Carbamoyl phosphate synthase arginine-specific large chain, chloroplastic (CARB), Oryza sativa

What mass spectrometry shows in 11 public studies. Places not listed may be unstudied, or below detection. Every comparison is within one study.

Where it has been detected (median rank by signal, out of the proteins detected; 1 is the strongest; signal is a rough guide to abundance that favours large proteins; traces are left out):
- cultured cells  rank 37 of 1900 (1 study)
- seedling  rank 180 of 4200 (1 study)
- leaf (Oryza sativa with Magnaporthe oryzae)  rank 210 of 2300 (1 study)
- leaf  rank 360 of 6200 (7 studies, 200 to 570)
- shoot  rank 340 of 4300 (1 study)
- shoot (Oryza sativa with Rhizoctonia solani)  rank 340 of 4300 (1 study)
- seed  rank 610 of 6000 (1 study)
- anther  rank 810 of 1700 (1 study)

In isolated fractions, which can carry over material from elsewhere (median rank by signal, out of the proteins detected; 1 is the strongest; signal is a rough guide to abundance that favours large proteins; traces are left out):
- shoot, extracellular vesicles  rank 1000 of 3900 (1 study)